== Endoglucanase 17 (At4g02290), Arabidopsis thaliana ==

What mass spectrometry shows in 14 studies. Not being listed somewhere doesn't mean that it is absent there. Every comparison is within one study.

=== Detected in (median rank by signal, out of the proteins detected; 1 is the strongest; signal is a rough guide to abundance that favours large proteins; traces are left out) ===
- root — no. 1100 of 4800 (3 studies, 790 to 5500)
- cell suspension culture — no. 2000 of 4800 (1 study)
- seedling — no. 2600 of 5200 (2 studies, 1100 to 4100)
- leaf — no. 2600 of 4300 (1 study)
- whole plant — no. 5700 of 8500 (2 studies, 4200 to 7200)

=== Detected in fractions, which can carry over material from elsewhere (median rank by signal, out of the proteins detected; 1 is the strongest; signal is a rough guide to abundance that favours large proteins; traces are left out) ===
- inflorescence, nuclei-enriched extract — no. 240 of 3200 (1 study)
- root, plasma membrane — no. 1100 of 4800 (1 study)

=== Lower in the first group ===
- roots of 14-day-old Arabidopsis thaliana seedlings grown on MS Gelzan plates; proUBQ10::sfGFP-MfnG (OMY-producing) vs wild type: 1.7-fold (n=3)
- 12-day-old Arabidopsis thaliana seedlings; snap33-1 mutant vs wild type: 1.9-fold (n=3)
- Arabidopsis thaliana Col-0 plants; nitrogen starvation vs control with nitrogen: 2.9-fold (n=4)

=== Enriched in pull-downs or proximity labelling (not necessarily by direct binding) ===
- immunoprecipitates from total extracts of Arabidopsis thaliana seedlings; RPL18 pull-down vs Col-0 control: quantified only in RPL18 IP (n=2)
- anti-GFP pull-downs from total extracts of 10-day-old Arabidopsis thaliana seedlings; ACINUS-VENUS-TurboID pull-down vs YFP-TurboID control pull-down: 2.1-fold (n=3)